**5566214, C2H2-type domain-containing protein in Aedes aegypti**

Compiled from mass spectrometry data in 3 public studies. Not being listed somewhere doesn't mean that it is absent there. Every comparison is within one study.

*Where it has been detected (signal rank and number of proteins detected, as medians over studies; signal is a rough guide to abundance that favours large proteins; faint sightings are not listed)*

- testis (Aedes aegypti with Wolbachia pipientis); #610 of 2400 (1 study)
- Aag-2 cells (Aedes aegypti with Chikungunya virus); #460 of 1300 (1 study)
- Aag-2 cells; #520 of 1400 (1 study)
- larva; #480 of 860 (1 study)

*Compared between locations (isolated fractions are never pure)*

- early embryo vs testis — Aedes aegypti — quantified only in testis (n=3)